Q6UFZ9 (14-3-3 protein beta/alpha-1), Oncorhynchus mykiss

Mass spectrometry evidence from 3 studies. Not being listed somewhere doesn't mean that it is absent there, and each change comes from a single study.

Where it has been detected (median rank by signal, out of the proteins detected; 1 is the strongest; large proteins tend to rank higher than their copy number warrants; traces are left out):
  posterior intestinal mucosa (Oncorhynchus mykiss with Yersinia ruckeri) [rank 240 of 1700 (1 study)]
  coelomic fluid [rank 240 of 430 (1 study)]
  alevin [rank 1500 of 2300 (1 study)]